Proteome of SI-6 canine kidney cells at the start of influenza A (H3N2) infection (1 to 224 of 1348)

SI-6 is a cell line derived from Madin-Darby canine kidney (MDCK) cells, a dog kidney epithelial line widely used to grow influenza viruses. SI-6 cells give higher virus yields than the parental MDCK cells. Here SI-6 cells were infected with influenza A/Panama/2007/1999 (H3N2) and harvested at 0 hours, immediately after infection, before viral proteins would be made. Proteins were quantified with iTRAQ isobaric tags.

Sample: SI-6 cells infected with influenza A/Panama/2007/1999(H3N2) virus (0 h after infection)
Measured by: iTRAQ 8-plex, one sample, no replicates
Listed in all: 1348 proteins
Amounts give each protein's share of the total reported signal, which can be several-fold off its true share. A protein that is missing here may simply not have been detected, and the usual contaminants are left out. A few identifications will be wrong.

| rank | gene name | protein name | abundance (%) |
| --- | --- | --- | --- |
| 1 | PLEC | Plectin | 2.4 |
| 2 | ANXA1 | Annexin | 1.4 |
| 3 | ANXA2 | Annexin A2 | 1.3 |
| 4 | DKFZp459D1928 | Heat shock protein family A (Hsp70) member 8 | 1.2 |
| 5 | ACTG1 | Actin gamma 1 | 1.1 |
| 6 | PRDX1 | Peroxiredoxin-1 | 1.1 |
| 7 | LGALS3 | Galectin | 1 |
| 8 | KRT18 | Keratin 18 | 1 |
| 9 | VIM | Vimentin | 0.94 |
| 10 | HSP90AB1 | Heat shock protein 90 alpha family class B member 1 | 0.83 |
| 11 | GAPDH | Glyceraldehyde-3-phosphate dehydrogenase | 0.83 |
| 12 | AHNAK | AHNAK nucleoprotein | 0.78 |
| 13 | MYH9 | Myosin-9 | 0.77 |
| 14 | EGR_10954 | Histone H4 | 0.74 |
| 15 | HSPD1 | 60 kDa chaperonin | 0.73 |
| 16 | EZR | Ezrin | 0.71 |
| 17 | LOC111146420 | Tubulin beta chain | 0.68 |
| 18 | PGK1 | Phosphoglycerate kinase | 0.68 |
| 19 | LMNA | Lamin A/C | 0.67 |
| 20 | H1-2 | Histone H2B | 0.66 |
| 21 | FLNB | Filamin B | 0.64 |
| 22 | ALDOA | Fructose-bisphosphate aldolase | 0.56 |
| 23 | ATP5F1B | ATP synthase subunit beta | 0.56 |
| 24 | HSP90B1 | Endoplasmin | 0.56 |
| 25 | TPI1 | Triosephosphate isomerase | 0.55 |
| 26 | NCL | Nucleolin | 0.54 |
| 27 | F1PK62 | Peptidyl-prolyl cis-trans isomerase | 0.54 |
| 28 | NPM1 | Nucleophosmin | 0.53 |
| 29 | SPTAN1 | Spectrin alpha, non-erythrocytic 1 | 0.53 |
| 30 | S100A8 | Calcyclin | 0.51 |
| 31 | L7N0M6 | Elongation factor 1-alpha | 0.5 |
| 32 | YWHAE | 14_3_3 domain-containing protein | 0.5 |
| 33 | ALDH1A1 | Aldehyde dehydrogenase 1 family member A1 | 0.47 |
| 34 | PDIA3 | Protein disulfide-isomerase | 0.47 |
| 35 | VCL | Metavinculin | 0.46 |
| 36 | LOC476315 | 2-phospho-D-glycerate hydro-lyase | 0.44 |
| 37 | LDHA | L-lactate dehydrogenase | 0.44 |
| 38 | ATP5F1A | ATP synthase subunit alpha | 0.43 |
| 39 | ACTN4 | Actinin alpha 4 | 0.42 |
| 40 | P4HB | Protein disulfide-isomerase | 0.42 |
| 41 | MTHFD1 | C-1-tetrahydrofolate synthase, cytoplasmic | 0.41 |
| 42 | HNRNPM | Heteroous nuclear ribonucleoprotein M | 0.41 |
| 43 | EEF2 | Eukaryotic translation elongation factor 2 | 0.41 |
| 44 | LOC100920490 | Tubulin alpha chain | 0.4 |
| 45 | TKT | Transketolase | 0.4 |
| 46 | NME2 | Nucleoside diphosphate kinase | 0.4 |
| 47 | FLNA | Filamin A | 0.39 |
| 48 | HSPA5 | 78 kDa glucose-regulated protein | 0.39 |
| 49 | F1PRB0 | IF rod domain-containing protein | 0.38 |
| 50 | Hnrnpa2b1 | Heterogeneous nuclear ribonucleoproteins A2/B1 | 0.37 |
| 51 | HNRNPK | Heterogeneous nuclear ribonucleoprotein K | 0.36 |
| 52 | CFL1 | Cofilin, non-muscle isoform | 0.36 |
| 53 | PKM | Pyruvate kinase | 0.35 |
| 54 | SPTBN1 | Spectrin beta chain | 0.34 |
| 55 | COQ10B | 10 kDa heat shock protein, mitochondrial | 0.34 |
| 56 | SFN | Stratifin | 0.34 |
| 57 | CSNK1G1 | Peptidyl-prolyl cis-trans isomerase | 0.33 |
| 58 | CCT6A | Chaperonin containing TCP1 subunit 6A | 0.32 |
| 59 | H31_4 | Histone H3 | 0.32 |
| 60 | LOC101344583 | 40S ribosomal protein S19 | 0.31 |
| 61 | MDH2 | Malate dehydrogenase | 0.31 |
| 62 | ATP1A1 | Sodium/potassium-transporting ATPase subunit alpha | 0.31 |
| 63 | RPL4 | 60S ribosomal protein L4 | 0.31 |
| 64 | CCT7 | T-complex protein 1 subunit eta | 0.31 |
| 65 | CCT3 | T-complex protein 1 subunit gamma | 0.3 |
| 66 | HEL112 | 40S ribosomal protein S27a | 0.29 |
| 67 | CLTC | Clathrin heavy chain | 0.29 |
| 68 | PTGR1 | 15-oxoprostaglandin 13-reductase | 0.28 |
| 69 | HADHA | Enoyl-CoA hydratase | 0.28 |
| 70 | DYNC1H1 | Dynein cytoplasmic 1 heavy chain 1 | 0.28 |
| 71 | CCT8 | CCT-theta | 0.27 |
| 72 | ACLY | ATP-citrate synthase | 0.27 |
| 73 | PEBP1 | Phosphatidylethanolamine-binding protein 1 | 0.27 |
| 74 | TAGLN2 | Transgelin | 0.27 |
| 75 | CCT2 | CCT-beta | 0.27 |
| 76 | HSP90AA1 | Heat shock protein 90 alpha family class A member 1 | 0.26 |
| 77 | ANXA8L1 | Annexin | 0.26 |
| 78 | GLUD1 | Glutamate dehydrogenase (NAD(P)(+)) | 0.26 |
| 79 | UBA1 | Ubiquitin-activating enzyme E1 | 0.26 |
| 80 | CALR | Calreticulin | 0.26 |
| 81 | ASNS | Asparagine synthetase [glutamine-hydrolyzing] | 0.25 |
| 82 | Gnb2l1 | Receptor for activated C kinase 1 | 0.25 |
| 83 | A0A5F4C461 | 40S ribosomal protein S2 | 0.25 |
| 84 | HEL-S-108 | Tropomyosin 4 | 0.25 |
| 85 | RPS3 | Small ribosomal subunit protein uS3 | 0.24 |
| 86 | RPN1 | Dolichyl-diphosphooligosaccharide--protein glycosyltransferase subunit 1 | 0.23 |
| 87 | IDH2 | Isocitrate dehydrogenase | 0.23 |
| 88 | CCT5 | CCT-epsilon | 0.23 |
| 89 | DDX17 | RNA helicase | 0.23 |
| 90 | LOC110581820 | 15S Mg(2+)-ATPase p97 subunit | 0.23 |
| 91 | IQGAP1 | IQ motif containing GTPase activating protein 1 | 0.22 |
| 92 | SLC25A5 | ADP/ATP translocase | 0.22 |
| 93 | CA2 | Carbonic anhydrase | 0.22 |
| 94 | DDX3X | RNA helicase | 0.21 |
| 95 | TCP1 | CCT-alpha | 0.21 |
| 96 | EML4 | EMAP like 4 | 0.21 |
| 97 | STIP1 | Stress induced phosphoprotein 1 | 0.21 |
| 98 | FASN | 3-hydroxyacyl-[acyl-carrier-protein] dehydratase | 0.21 |
| 99 | LOC111160214 | Uncharacterized protein | 0.21 |
| 100 | G6PD | Glucose-6-phosphate 1-dehydrogenase | 0.21 |
| 101 | TLN1 | Talin 1 | 0.21 |
| 102 | DSP | Desmoplakin | 0.21 |
| 103 | EEF1B2 | Elongation factor 1-beta | 0.2 |
| 104 | ANXA4 | Annexin | 0.2 |
| 105 | LOC114116592 | Voltage-dependent anion-selective channel protein 1 | 0.2 |
| 106 | LOC111138967 | Tropomyosin 3 | 0.2 |
| 107 | PGD | 6-phosphogluconate dehydrogenase, decarboxylating | 0.2 |
| 108 | PDIA4 | Protein disulfide-isomerase A4 | 0.2 |
| 109 | AKAP12 | A-kinase anchoring protein 12 | 0.2 |
| 110 | LOC101346538 | 60S ribosomal protein L7a | 0.2 |
| 111 | HSPA4 | Heat shock 70 kDa protein 4 | 0.19 |
| 112 | PHGDH | D-3-phosphoglycerate dehydrogenase | 0.19 |
| 113 | EPRS1 | Glutamyl-tRNA synthetase | 0.19 |
| 114 | YWHAZ | 14_3_3 domain-containing protein | 0.19 |
| 115 | SND1 | Staphylococcal nuclease domain-containing protein | 0.18 |
| 116 | RPS3A | 40S ribosomal protein S3a | 0.18 |
| 117 | LOC112870207 | 60S acidic ribosomal protein P0 | 0.18 |
| 118 | NQO1 | NAD(P)H quinone dehydrogenase 1 | 0.18 |
| 119 | J9NWJ5 | Thioredoxin | 0.18 |
| 120 | GSN | Actin-depolymerizing factor | 0.18 |
| 121 | Eif4a1 | RNA helicase | 0.18 |
| 122 | LOC112644681 | Phosphoserine aminotransferase | 0.18 |
| 123 | HADHB | Uncharacterized protein | 0.18 |
| 124 | PRDX2 | Peroxiredoxin 2 | 0.17 |
| 125 | SCP2 | Acetyl-CoA C-myristoyltransferase | 0.17 |
| 126 | calm | Calmodulin 1 | 0.17 |
| 127 | CCT4 | T-complex protein 1 subunit delta | 0.17 |
| 128 | VDAC2 | Voltage-dependent anion-selective channel protein 2 | 0.17 |
| 129 | CKAP4 | Cytoskeleton associated protein 4 | 0.17 |
| 130 | CAPG | Macrophage-capping protein | 0.17 |
| 131 | J9P7F5 | 40S ribosomal protein S11 | 0.17 |
| 132 | UPP1 | PNP_UDP_1 domain-containing protein | 0.17 |
| 133 | PGAM1 | Phosphoglycerate mutase | 0.17 |
| 134 | MDH1 | Malate dehydrogenase | 0.17 |
| 135 | LOC110583657 | Synaptotagmin binding cytoplasmic RNA interacting protein | 0.17 |
| 136 | EEF1G | Elongation factor 1-gamma | 0.17 |
| 137 | PRDX6 | Peroxiredoxin-6 | 0.16 |
| 138 | LOC475937 | Transaldolase | 0.16 |
| 139 | HSPA9 | 75 kDa glucose-regulated protein | 0.16 |
| 140 | PARK7 | Parkinsonism associated deglycase | 0.16 |
| 141 | PFN1 | Profilin | 0.15 |
| 142 | J9P5V0 | S4 domain-containing protein | 0.15 |
| 143 | PPL | Periplakin | 0.15 |
| 144 | HNRNPH1 | Heteroous nuclear ribonucleoprotein H1 | 0.14 |
| 145 | MYOF | Myoferlin | 0.14 |
| 146 | WDR1 | WD repeat domain 1 | 0.14 |
| 147 | CAV1 | Caveolin-1 | 0.14 |
| 148 | PDCD6IP | Programmed cell death 6 interacting protein | 0.14 |
| 149 | PABPC1 | Polyadenylate-binding protein | 0.14 |
| 150 | OAT | Ornithine--oxo-acid aminotransferase | 0.14 |
| 151 | EIF4G1 | Eukaryotic translation initiation factor 4 gamma 1 | 0.14 |
| 152 | RPL5 | Ribosomal protein L5 | 0.14 |
| 153 | ANXA13 | Annexin A13 | 0.14 |
| 154 | RPL7 | Ribosomal protein L7 | 0.14 |
| 155 | LDHB | L-lactate dehydrogenase | 0.14 |
| 156 | HNRNPD | Heteroous nuclear ribonucleoprotein D | 0.13 |
| 157 | EIF3C | Eukaryotic translation initiation factor 3 subunit C | 0.13 |
| 158 | CS | Citrate synthase | 0.13 |
| 159 | LGALS1 | Galectin | 0.13 |
| 160 | LOC101352773 | 40S ribosomal protein S20 | 0.13 |
| 161 | ILF3 | Interleukin enhancer binding factor 3 | 0.13 |
| 162 | TUFM | Elongation factor Tu | 0.13 |
| 163 | LMNB1 | Lamin B1 | 0.13 |
| 164 | RPL13 | 60S ribosomal protein L13 | 0.13 |
| 165 | CLTA | Clathrin light chain | 0.13 |
| 166 | IMMT | MICOS complex subunit MIC60 | 0.13 |
| 167 | LTA4H | Leukotriene A(4) hydrolase | 0.13 |
| 168 | NASP | Nuclear autoantigenic sperm protein | 0.13 |
| 169 | ST13 | ST13 Hsp70 interacting protein | 0.13 |
| 170 | HNRNPU | Heteroous nuclear ribonucleoprotein U | 0.13 |
| 171 | LOC112658524 | Ribosomal protein L3 | 0.13 |
| 172 | ANXA5 | Annexin | 0.12 |
| 173 | LOC100393007 | 40S ribosomal protein S13 | 0.12 |
| 174 | RPL27 | Large ribosomal subunit protein eL27 | 0.12 |
| 175 | AARS1 | Alanine--tRNA ligase | 0.12 |
| 176 | EIF3A | Eukaryotic translation initiation factor 3 subunit A | 0.12 |
| 177 | DDX1 | ATP-dependent RNA helicase DDX1 | 0.12 |
| 178 | TES | Testin | 0.12 |
| 179 | LOC111161381 | Dual specificity tyrosine phosphorylation regulated kinase 1B | 0.12 |
| 180 | PHB2 | Prohibitin | 0.12 |
| 181 | RPS18 | Small ribosomal subunit protein uS13 | 0.12 |
| 182 | RPL26 | Ribosomal protein L26 | 0.12 |
| 183 | A0A5F4D6N0 | IF rod domain-containing protein | 0.12 |
| 184 | ARL6IP1 | 40S ribosomal protein S15a | 0.12 |
| 185 | Hnrnpf | Heteroous nuclear ribonucleoprotein F | 0.12 |
| 186 | IGF2BP1 | IGF-II mRNA-binding protein 1 | 0.12 |
| 187 | LOC100402218 | 40S ribosomal protein S7 | 0.12 |
| 188 | PNP | Purine nucleoside phosphorylase | 0.12 |
| 189 | SFPQ | Splicing factor proline and glutamine rich | 0.12 |
| 190 | RRBP1 | Ribosome-binding protein 1 | 0.12 |
| 191 | LOC112632580 | Ribosomal_L16 domain-containing protein | 0.12 |
| 192 | CTSD | Cathepsin D | 0.12 |
| 193 | FABP3 | Fatty acid binding protein 3 | 0.12 |
| 194 | DDX5 | DEAD box protein 5 | 0.12 |
| 195 | YARS1 | Tyrosine--tRNA ligase | 0.12 |
| 196 | AK2 | Adenylate kinase 2, mitochondrial | 0.11 |
| 197 | SERPINH1 | Collagen-binding protein | 0.11 |
| 198 | DDX39A | RNA helicase | 0.11 |
| 199 | LRPPRC | Leucine rich pentatricopeptide repeat containing | 0.11 |
| 200 | J9P168 | Ribosomal_L23eN domain-containing protein | 0.11 |
| 201 | FANCE | Ribosomal protein | 0.11 |
| 202 | LOC101345898 | 60S ribosomal protein L34 | 0.11 |
| 203 | NANS | N-acetylneuraminate synthase | 0.11 |
| 204 | J9P7Y9 | Uncharacterized protein | 0.11 |
| 205 | NME1 | Nucleoside diphosphate kinase A | 0.11 |
| 206 | ATP5IF1 | ATP synthase F1 subunit epsilon | 0.11 |
| 207 | LOC111151546 | Prohibitin | 0.11 |
| 208 | CLU | Clusterin | 0.11 |
| 209 | RPL6 | 60S ribosomal protein L6 | 0.11 |
| 210 | CAND1 | Cullin associated and neddylation dissociated 1 | 0.11 |
| 211 | COX5A | Cytochrome c oxidase polypeptide Va | 0.11 |
| 212 | LOC101375321 | Uncharacterized protein | 0.11 |
| 213 | KARS1 | Lysine--tRNA ligase | 0.1 |
| 214 | PITHD1 | PITH domain containing 1 | 0.1 |
| 215 | KPNB1 | Karyopherin subunit beta 1 | 0.1 |
| 216 | LOC111141843 | Proliferating cell nuclear antigen | 0.1 |
| 217 | KHSRP | KH-type splicing regulatory protein | 0.1 |
| 218 | HNRNPL | Heteroous nuclear ribonucleoprotein L | 0.1 |
| 219 | LOC111157125 | RB binding protein 7, chromatin remodeling factor | 0.1 |
| 220 | PAK2 | Non-specific serine/threonine protein kinase | 0.1 |
| 221 | Hnrnpa1 | Helix-destabilizing protein | 0.1 |
| 222 | ATP5F1C | ATP synthase subunit gamma | 0.099 |
| 223 | UQCRC1 | Ubiquinol-cytochrome c reductase core protein 1 | 0.099 |
| 224 | DPYSL2 | Dihydropyrimidinase-related protein 2 | 0.098 |

The most abundant proteins are cytoskeletal and adhesion components such as plectin, annexins A1 and A2, actin, vimentin, ezrin and keratin 18, together with chaperones and glycolytic enzymes, as expected for a cultured simple epithelium. Keratin 18 fits the kidney epithelial origin of the line. Influenza virus proteins are not prominent at this time point.